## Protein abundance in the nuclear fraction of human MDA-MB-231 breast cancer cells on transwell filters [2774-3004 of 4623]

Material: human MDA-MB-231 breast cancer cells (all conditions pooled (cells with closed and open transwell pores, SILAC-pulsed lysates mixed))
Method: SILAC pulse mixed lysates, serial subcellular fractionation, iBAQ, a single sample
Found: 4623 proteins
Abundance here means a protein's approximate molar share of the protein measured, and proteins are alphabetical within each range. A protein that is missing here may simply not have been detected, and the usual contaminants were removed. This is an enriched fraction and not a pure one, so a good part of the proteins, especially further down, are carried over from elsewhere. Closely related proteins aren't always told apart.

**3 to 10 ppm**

| gene | name | annotated in |
| --- | --- | --- |
| AARS1 | Alanine--tRNA ligase, cytoplasmic | cytoplasm and nucleus |
| ABCD1 | ATP-binding cassette sub-family D member 1 | peroxisome and mitochondrion |
| ABHD16A | Phosphatidylserine lipase ABHD16A | membrane |
| ACOT7 | Cytosolic acyl coenzyme A thioester hydrolase | cytoplasm and cytosol |
| ADSS2 | Adenylosuccinate synthetase isozyme 2 | cytoplasm and mitochondrion |
| AJUBA | LIM domain-containing protein ajuba | cytoplasm and cytoskeleton |
| AKAP8L | A-kinase anchor protein 8-like | nucleus and pml body |
| AKAP9 | A-kinase anchor protein 9 | Golgi and cytoplasm |
| ALDH9A1 | 4-trimethylaminobutyraldehyde dehydrogenase | cytoplasm and cytosol |
| ALG9 | Alpha-1,2-mannosyltransferase ALG9 | endoplasmic reticulum |
| ANAPC4 | Anaphase-promoting complex subunit 4 | nucleus |
| ANKRD28 | Serine/threonine-protein phosphatase 6 regulatory ankyrin repeat subunit A | nucleus and nucleoplasm |
| ARHGAP35 | Rho GTPase-activating protein 35 | cytoplasm and cytoskeleton |
| ARMH3 | Armadillo-like helical domain-containing protein 3 | Golgi and cytoplasm |
| ATF2 | Cyclic AMP-dependent transcription factor ATF-2 | nucleus and cytoplasm |
| ATG2A | Autophagy-related protein 2 homolog A | preautophagosomal structure membrane and lipid droplet |
| ATP6V1A | V-type proton ATPase catalytic subunit A | cytoplasm and cytosol |
| ATRIP | ATR-interacting protein | nucleus |
| BABAM2 | BRISC and BRCA1-A complex member 2 | cytoplasm and nucleus |
| BAG5 | BAG family molecular chaperone regulator 5 |  |
| BAIAP2L1 | BAR/IMD domain-containing adapter protein 2-like 1 | cytoplasm and cytoskeleton |
| BANP | Protein BANP | nucleus and cytoplasm |
| BAP1 | Ubiquitin carboxyl-terminal hydrolase BAP1 | cytoplasm and nucleus |
| BCAR3 | Breast cancer anti-estrogen resistance protein 3 | cytoplasm and cell junction |
| BCKDHB | 2-oxoisovalerate dehydrogenase subunit beta, mitochondrial | mitochondrion |
| BEND7 | BEN domain-containing protein 7 |  |
| BIN1 | Myc box-dependent-interacting protein 1 | nucleus and cytoplasm |
| BRI3BP | BRI3-binding protein | mitochondrion |
| C1GALT1C1 | C1GALT1-specific chaperone 1 | membrane |
| CBLL1 | E3 ubiquitin-protein ligase Hakai | nucleus and nucleoplasm |
| CBWD2 | COBW domain-containing protein 1 |  |
| CC2D1A | Coiled-coil and C2 domain-containing protein 1A | cytoplasm and nucleus |
| CDK5RAP3 | CDK5 regulatory subunit-associated protein 3 | endoplasmic reticulum and cytoplasm |
| CDKAL1 | Threonylcarbamoyladenosine tRNA methylthiotransferase | endoplasmic reticulum |
| CEP131 | Centrosomal protein of 131 kDa | cytoplasm and cytoskeleton |
| CEP55 | Centrosomal protein of 55 kDa | cytoplasm and cytoskeleton |
| CHAF1A | Chromatin assembly factor 1 subunit A | nucleus |
| CHD1 | Chromodomain-helicase-DNA-binding protein 1 | nucleus and cytoplasm |
| CHD2 | Chromodomain-helicase-DNA-binding protein 2 | nucleus |
| CHMP1A | Charged multivesicular body protein 1a | cytoplasm and endosome membrane |
| CHMP7 | Charged multivesicular body protein 7 | cytoplasm and nucleus |
| CHTF18 | Chromosome transmission fidelity protein 18 homolog | nucleus |
| CIAO1 | Probable cytosolic iron-sulfur protein assembly protein CIAO1 | cytoplasm |
| CLPTM1L | Lipid scramblase CLPTM1L | endoplasmic reticulum |
| COA6 | Cytochrome c oxidase assembly factor 6 homolog | mitochondrion |
| COPS5 | COP9 signalosome complex subunit 5 | cytoplasm and cytosol |
| CPNE2 | Copine-2 | cytoplasm and nucleus |
| CREBBP | CREB-binding protein | cytoplasm and nucleus |
| CWC27 | Spliceosome-associated protein CWC27 homolog | nucleus |
| CXXC1 | CXXC-type zinc finger protein 1 | nucleus |
| DAB2IP | Disabled homolog 2-interacting protein | cytoplasm and cell membrane |
| DDA1 | DET1- and DDB1-associated protein 1 |  |
| DEF6 | Differentially expressed in FDCP 6 homolog | cytoplasm and cell membrane |
| DERL2 | Derlin-2 | endoplasmic reticulum |
| DHODH | Dihydroorotate dehydrogenase (quinone), mitochondrial | mitochondrion |
| DHX37 | Probable ATP-dependent RNA helicase DHX37 | nucleus and nucleolus |
| DHX8 | ATP-dependent RNA helicase DHX8 | nucleus |
| DMAC2 | Distal membrane-arm assembly complex protein 2 | mitochondrion |
| DST | Dystonin | cytoplasm and cytoskeleton |
| EAF1/EAF2 | ELL-associated factor 1 | nucleus and cajal body |
| ECHDC1 | Ethylmalonyl-CoA decarboxylase | cytoplasm and cytosol |
| ECT2 | Protein ECT2 | nucleus and cytoplasm |
| EDC3 | Enhancer of mRNA-decapping protein 3 | cytoplasm and p-body |
| EIF2B4 | Translation initiation factor eIF2B subunit delta | cytoplasm and cytosol |
| ELAC2 | Zinc phosphodiesterase ELAC protein 2 | mitochondrion and nucleus |
| ENDOD1 | Endonuclease domain-containing 1 protein | secreted |
| EP400 | E1A-binding protein p400 | nucleus |
| ERC1 | ELKS/Rab6-interacting/CAST family member 1 | cytoplasm and cytoskeleton |
| ETV6 | Transcription factor ETV6 | nucleus |
| FADS1 | Acyl-CoA (8-3)-desaturase | endoplasmic reticulum and mitochondrion |
| FAF1 | FAS-associated factor 1 | nucleus |
| FAM136A | Protein FAM136A |  |
| FAM3C | Protein FAM3C | secreted and cytoplasmic vesicle |
| FAM91A1 | Protein FAM91A1 | Golgi and cytoplasmic vesicle |
| FBXO22 | F-box only protein 22 | cytoplasm and nucleus |
| FH | Fumarate hydratase, mitochondrial | mitochondrion and cytoplasm |
| FHIP2A | FHF complex subunit HOOK interacting protein 2A |  |
| FHL2 | Four and a half LIM domains protein 2 | cytoplasm and nucleus |
| FIS1 | Mitochondrial fission 1 protein | mitochondrion and peroxisome |
| FKBP15 | FK506-binding protein 15 | cytoplasm and cell projection |
| FN1 | Fibronectin | secreted and extracellular space |
| FNBP4 | Formin-binding protein 4 |  |
| FOXP4 | Forkhead box protein P4 | nucleus |
| GALK1 | Galactokinase |  |
| GATD1 | Glutamine amidotransferase-like class 1 domain-containing protein 1 | secreted and early endosome |
| GNB4 | Guanine nucleotide-binding protein subunit beta-4 |  |
| GRAMD1C | Protein Aster-C | endoplasmic reticulum and cell membrane |
| HBS1L | HBS1-like protein | cytoplasm |
| HDAC3 | Histone deacetylase 3 | nucleus and chromosome |
| HM13 | Signal peptide peptidase | endoplasmic reticulum and membrane |
| HPF1 | Histone PARylation factor 1 | chromosome and nucleus |
| HRAS | GTPase HRas | cell membrane and Golgi |
| IARS2 | Isoleucine--tRNA ligase, mitochondrial | mitochondrion |
| IBA57 | Iron-sulfur cluster assembly factor IBA57, mitochondrial | mitochondrion |
| IFI35 | Interferon-induced 35 kDa protein | cytoplasm and nucleus |
| ILKAP | Integrin-linked kinase-associated serine/threonine phosphatase 2C | cytoplasm |
| INTS10 | Integrator complex subunit 10 | nucleus |
| INTS14 | Integrator complex subunit 14 | nucleus |
| INTS2 | Integrator complex subunit 2 | nucleus and cytoplasm |
| INTS3 | Integrator complex subunit 3 | nucleus and cytoplasm |
| ITGA5 | Integrin alpha-5 | cell membrane and cell junction |
| ITPRID2 | Protein ITPRID2 | cytoplasm |
| JUP | Junction plakoglobin | cell junction and adherens junction |
| KCMF1 | E3 ubiquitin-protein ligase KCMF1 | cytoplasm and late endosome |
| KDM3B | Lysine-specific demethylase 3B | nucleus |
| KHDC4 | KH homology domain-containing protein 4 | nucleus and cytoplasm |
| KIAA2013 | Uncharacterized protein KIAA2013 | membrane |
| LAMTOR2 | Ragulator complex protein LAMTOR2 | late endosome membrane and lysosome |
| LARP4B | La-related protein 4B | cytoplasm and cytosol |
| LCLAT1 | Lysocardiolipin acyltransferase 1 | endoplasmic reticulum |
| LSM1 | U6 snRNA-associated Sm-like protein LSm1 | cytoplasm and p-body |
| MAFG/MAFK | Transcription factor MafG | nucleus |
| MAN1B1 | Endoplasmic reticulum mannosyl-oligosaccharide 1,2-alpha-mannosidase | endoplasmic reticulum |
| MAPKAPK3 | MAP kinase-activated protein kinase 3 | nucleus and cytoplasm |
| MCAM | Cell surface glycoprotein MUC18 | membrane |
| MECR | Enoyl-[acyl-carrier-protein] reductase, mitochondrial | mitochondrion and cytoplasm |
| METTL14 | N(6)-adenosine-methyltransferase non-catalytic subunit METTL14 | nucleus |
| MGME1 | Mitochondrial genome maintenance exonuclease 1 | mitochondrion |
| MMS22L | Protein MMS22-like | nucleus and chromosome |
| MOB4 | MOB-like protein phocein | cytoplasm and perinuclear region |
| MRPL15 | Large ribosomal subunit protein uL15m | mitochondrion |
| MRPL47 | Large ribosomal subunit protein uL29m | mitochondrion |
| MRPS21 | Small ribosomal subunit protein bS21m | mitochondrion |
| MRPS24 | Small ribosomal subunit protein uS3m | mitochondrion |
| MRPS35 | Small ribosomal subunit protein mS35 | mitochondrion |
| MSTO1 | Protein misato homolog 1 | mitochondrion and cytoplasm |
| MTPAP | Poly(A) RNA polymerase, mitochondrial | cytoplasm and mitochondrion |
| NCAPD3 | Condensin-2 complex subunit D3 | nucleus |
| NCKIPSD | NCK-interacting protein with SH3 domain | nucleus |
| NDUFV3 | NADH dehydrogenase [ubiquinone] flavoprotein 3, mitochondrial | mitochondrion |
| NFATC2 | Nuclear factor of activated T-cells, cytoplasmic 2 | cytoplasm and nucleus |
| NFIA | Nuclear factor 1 A-type | nucleus |
| NHEJ1 | Non-homologous end-joining factor 1 | nucleus and chromosome |
| NOMO1/NOMO2/NOMO3 | BOS complex subunit NOMO1 | endoplasmic reticulum |
| NOP9 | Nucleolar protein 9 |  |
| NR3C1 | Glucocorticoid receptor | cytoplasm and nucleus |
| NSMCE3 | Non-structural maintenance of chromosomes element 3 homolog | cytoplasm and nucleus |
| NSUN2 | RNA cytosine C(5)-methyltransferase NSUN2 | nucleus and nucleolus |
| NUP42 | Nucleoporin NUP42 | nucleus and nuclear pore complex |
| OGFR | Opioid growth factor receptor | cytoplasm and nucleus |
| OPTN | Optineurin | cytoplasm and perinuclear region |
| ORC4 | Origin recognition complex subunit 4 | nucleus |
| OTUD6B | Deubiquitinase OTUD6B |  |
| PAIP1 | Polyadenylate-binding protein-interacting protein 1 | cytoplasm |
| PAPSS2 | Bifunctional 3'-phosphoadenosine 5'-phosphosulfate synthase 2 |  |
| PARD6B | Partitioning defective 6 homolog beta | cytoplasm and cell membrane |
| PDCD5 | Programmed cell death protein 5 |  |
| PIP4K2A | Phosphatidylinositol 5-phosphate 4-kinase type-2 alpha | cell membrane and nucleus |
| PKNOX1 | Homeobox protein PKNOX1 | nucleus |
| PLD3 | 5'-3' exonuclease PLD3 | endoplasmic reticulum and lysosome |
| PLS1 | Plastin-1 | cytoplasm and cell projection |
| PLXNB2 | Plexin-B2 | cell membrane |
| PPFIA1 | Liprin-alpha-1 | cytoplasm and cell cortex |
| PPP4R2 | Serine/threonine-protein phosphatase 4 regulatory subunit 2 | cytoplasm and cytoskeleton |
| PPP5C | Serine/threonine-protein phosphatase 5 | nucleus and cytoplasm |
| PRCC | Proline-rich protein PRCC | nucleus |
| PRIM2 | DNA primase large subunit |  |
| PRKCD | Protein kinase C delta type | cytoplasm and perinuclear region |
| PRMT5 | Protein arginine N-methyltransferase 5 | cytoplasm and nucleus |
| PTCD3 | Small ribosomal subunit protein mS39 | mitochondrion |
| PTGES | Prostaglandin E synthase | membrane and cytoplasm |
| RAB34 | Ras-related protein Rab-34 | cytoplasm and Golgi |
| RB1 | Retinoblastoma-associated protein | nucleus and cytoplasm |
| RBMS1/RBMS3 | RNA-binding motif, single-stranded-interacting protein 1 | nucleus |
| RMND5A/RMND5B | E3 ubiquitin-protein transferase RMND5A | nucleus and nucleoplasm |
| RNASEH2B | Ribonuclease H2 subunit B | nucleus |
| RPP38 | Ribonuclease P protein subunit p38 | nucleus and nucleolus |
| RPP40 | Ribonuclease P protein subunit p40 | nucleus and nucleolus |
| RPS6KA1 | Ribosomal protein S6 kinase alpha-1 | nucleus and cytoplasm |
| RPS6KA3 | Ribosomal protein S6 kinase alpha-3 | nucleus and cytoplasm |
| SEC24D | Protein transport protein Sec24D | cytoplasmic vesicle and copii-coated vesicle membrane |
| SH3BP4 | SH3 domain-binding protein 4 | membrane and clathrin-coated pit |
| SHOC2 | Leucine-rich repeat protein SHOC-2 | cytoplasm and nucleus |
| SLC27A1 | Long-chain fatty acid transport protein 1 | cell membrane and endomembrane system |
| SLC4A1AP | Kanadaptin | nucleus and cytoplasm |
| SLC7A1 | High affinity cationic amino acid transporter 1 | cell membrane |
| SNAPIN | SNARE-associated protein Snapin | membrane and cytoplasm |
| SNX17 | Sorting nexin-17 | cytoplasm and early endosome |
| SNX8 | Sorting nexin-8 | early endosome membrane |
| SPAG9 | C-Jun-amino-terminal kinase-interacting protein 4 | cytoplasm and perinuclear region |
| SPC25 | Kinetochore protein Spc25 | nucleus and chromosome |
| SPR | Sepiapterin reductase | cytoplasm |
| SRBD1 | S1 RNA-binding domain-containing protein 1 |  |
| STAG1 | Cohesin subunit SA-1 | nucleus and chromosome |
| SUGP1 | SURP and G-patch domain-containing protein 1 | nucleus |
| SYNE2 | Nesprin-2 | nucleus and sarcoplasmic reticulum membrane |
| SYNJ2 | Synaptojanin-2 | cytoplasm and cell membrane |
| TAB2 | TGF-beta-activated kinase 1 and MAP3K7-binding protein 2 | membrane and endosome membrane |
| TAOK1 | Serine/threonine-protein kinase TAO1 | cytoplasm |
| TAOK3 | Serine/threonine-protein kinase TAO3 | cytoplasm and cell membrane |
| TEX264 | Testis-expressed protein 264 | endoplasmic reticulum and cytoplasmic vesicle |
| TFE3 | Transcription factor E3 | cytoplasm and cytosol |
| TIMM10 | Mitochondrial import inner membrane translocase subunit Tim10 | mitochondrion |
| TIMM23B/TIMM23 | Mitochondrial import inner membrane translocase subunit Tim23B | mitochondrion |
| TK1 | Thymidine kinase, cytosolic | cytoplasm |
| TM9SF4 | Transmembrane 9 superfamily member 4 | membrane and Golgi |
| TMEM160 | Transmembrane protein 160 | mitochondrion |
| TMEM237 | Transmembrane protein 237 | membrane and cell projection |
| TMEM256 | Transmembrane protein 256 | membrane |
| TNFRSF10A | Tumor necrosis factor receptor superfamily member 10A | cell membrane and membrane raft |
| TOM1L2 | TOM1-like protein 2 |  |
| TOMM40 | Mitochondrial import receptor subunit TOM40 homolog | mitochondrion |
| TPD52L2 | Tumor protein D54 |  |
| TPM2 | Tropomyosin beta chain | cytoplasm and cytoskeleton |
| TRAPPC4 | Trafficking protein particle complex subunit 4 | postsynaptic cell membrane and Golgi |
| TRIM24 | Transcription intermediary factor 1-alpha | nucleus and cytoplasm |
| TRIO | Triple functional domain protein | cytoplasm and cell projection |
| TTLL12 | Tubulin--tyrosine ligase-like protein 12 | cytoplasm and midbody |
| TUBGCP2 | Gamma-tubulin complex component 2 | cytoplasm and cytoskeleton |
| TXNDC9 | Thioredoxin domain-containing protein 9 | cytoplasm and nucleus |
| TXNRD1 | Thioredoxin reductase 1, cytoplasmic | cytoplasm and nucleus |
| UBE2H | Ubiquitin-conjugating enzyme E2 H |  |
| UBE2L6 | Ubiquitin/ISG15-conjugating enzyme E2 L6 |  |
| UBE2T | Ubiquitin-conjugating enzyme E2 T | nucleus |
| UBE3C | Ubiquitin-protein ligase E3C |  |
| UFL1 | E3 UFM1-protein ligase 1 | endoplasmic reticulum and cytoplasm |
| UPP1 | Uridine phosphorylase 1 |  |
| USP3 | Ubiquitin carboxyl-terminal hydrolase 3 | nucleus and cytoplasm |
| UXS1 | UDP-glucuronic acid decarboxylase 1 | Golgi |
| VPS28 | Vacuolar protein sorting-associated protein 28 homolog | cell membrane and late endosome membrane |
| VPS53 | Vacuolar protein sorting-associated protein 53 homolog | Golgi and endosome membrane |
| VPS72 | Vacuolar protein sorting-associated protein 72 homolog | nucleus |
| VTI1A | Vesicle transport through interaction with t-SNAREs homolog 1A | cytoplasmic vesicle and Golgi |
| WDR83 | WD repeat domain-containing protein 83 | cytoplasm and lysosome |
| XPO7 | Exportin-7 | cytoplasm and nucleus |
| XRCC4 | DNA repair protein XRCC4 | nucleus and chromosome |
| ZC3H13 | Zinc finger CCCH domain-containing protein 13 | nucleus and nucleoplasm |
| ZCCHC17 | Zinc finger CCHC domain-containing protein 17 | nucleus and nucleolus |
| ZMPSTE24 | CAAX prenyl protease 1 homolog | endoplasmic reticulum and nucleus |
| ZNF593 | Zinc finger protein 593 | nucleus and nucleolus |
| ZPR1 | Zinc finger protein ZPR1 | nucleus and nucleolus |